# hsd17b10 3-hydroxyacyl-CoA dehydrogenase type-2, Xenopus tropicalis

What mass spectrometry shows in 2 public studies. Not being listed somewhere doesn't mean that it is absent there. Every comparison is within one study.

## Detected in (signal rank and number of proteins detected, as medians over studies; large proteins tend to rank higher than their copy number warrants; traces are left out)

toe tip | no. 430 of 2300 (1 study)
embryo | no. 390 of 1900 (1 study)
back skin | no. 540 of 2100 (1 study)
toe tip with claw | no. 690 of 2100 (1 study)

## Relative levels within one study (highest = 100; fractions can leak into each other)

toe tip 100, back skin 85, toe tip with claw 50